# HSPB2 – Heat shock protein family B (small) member 2 in Equus caballus [A0A9L0R5U7]

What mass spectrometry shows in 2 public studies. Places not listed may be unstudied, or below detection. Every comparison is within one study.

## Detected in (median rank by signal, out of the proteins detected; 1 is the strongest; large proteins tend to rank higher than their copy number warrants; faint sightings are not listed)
* right atrium — no. 54 of 3000 (1 study)
* left ventricle — no. 60 of 2700 (1 study)
* left atrium — no. 100 of 2800 (2 studies, 59 to 140)